== PA1193 – DNA-3-methyladenine glycosylase I in Pseudomonas aeruginosa [Q9I4E5] ==

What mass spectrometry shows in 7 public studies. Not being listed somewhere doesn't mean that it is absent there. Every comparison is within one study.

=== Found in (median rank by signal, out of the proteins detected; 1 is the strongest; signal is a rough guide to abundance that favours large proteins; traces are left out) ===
* cultured cells (Pseudomonas aeruginosa with Pseudomonas phage WCHPA-P1) — rank 1400 of 3400 (1 study)
* cultured cells — rank 2100 of 3800 (5 studies, 1500 to 2400)
* cultured cells (Pseudomonas aeruginosa with Pseudomonas phage phiKZ) — rank 2200 of 3300 (1 study)

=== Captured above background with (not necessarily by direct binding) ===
* heme probe IW39 vs DMSO, cells grown in minimal medium — probe-labelled, biotin-enriched proteins from Pseudomonas aeruginosa PAO1 cells — 4.1-fold (n=4)